== DNA-directed RNA polymerase subunit L (rpoL) in Haloferax volcanii ==

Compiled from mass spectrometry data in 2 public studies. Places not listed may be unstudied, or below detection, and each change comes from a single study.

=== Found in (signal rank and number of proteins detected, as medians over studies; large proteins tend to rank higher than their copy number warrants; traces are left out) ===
cultured cells — no. 130 of 2200 (1 study)

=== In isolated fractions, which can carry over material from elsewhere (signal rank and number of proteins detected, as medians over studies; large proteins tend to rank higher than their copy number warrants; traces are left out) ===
cultured cells, soluble fraction — no. 180 of 2200 (1 study)
cultured cells, membranes — no. 670 of 2200 (1 study)